CYP23 Peptidyl-prolyl cis-trans isomerase CYP23 in Arabidopsis thaliana [Q8LDR3]

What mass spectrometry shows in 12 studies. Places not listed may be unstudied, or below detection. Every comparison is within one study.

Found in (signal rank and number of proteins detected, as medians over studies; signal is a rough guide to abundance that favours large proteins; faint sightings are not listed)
- root  #2600 of 7600 (3 studies, 540 to 3100)
- seedling  #2200 of 4700 (3 studies, 2000 to 3100)
- seed  #3300 of 7800 (1 study)
- leaf  #2700 of 4300 (1 study)
- whole plant  #6600 of 10000 (1 study)

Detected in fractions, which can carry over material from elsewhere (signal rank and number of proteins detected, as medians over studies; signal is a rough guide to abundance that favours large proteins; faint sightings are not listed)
- seed, polysomes  #940 of 5300 (1 study)
- seed, monosomes  #1100 of 6300 (1 study)

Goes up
- seeds of Arabidopsis thaliana accession Cvi-0 vs seeds of Arabidopsis thaliana accession Col-0; Cvi-0 vs Col-0, imbibed seeds, monosomal fraction: 2.4-fold (n=3)
- Arabidopsis thaliana plants; nitrogen starvation vs control with nitrogen, in atg7 knockout: 2.1-fold (n=4)

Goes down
- seeds of Arabidopsis thaliana accession Col-0; imbibed (48 h) vs after-ripened seeds, monosomal fraction: 8.1-fold (n=3)
- seeds of Arabidopsis thaliana accession Cvi-0; imbibed (48 h) vs after-ripened seeds, monosomal fraction: 2.6-fold (n=3)

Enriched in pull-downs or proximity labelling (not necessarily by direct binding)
- anti-GFP pull-downs from nuclear extracts of induced inflorescences of Arabidopsis thaliana pSPL:SPL-GFP pAP1:AP1-GR ap1 cal plants at 9 days after induction vs nuclear extracts of induced inflorescences of Arabidopsis thaliana pSPL:SPL-GFP pAP1:AP1-GR ap1 cal plants at 9 days after induction; SPL-GFP anti-GFP pull-down vs input: 11-fold (n=4)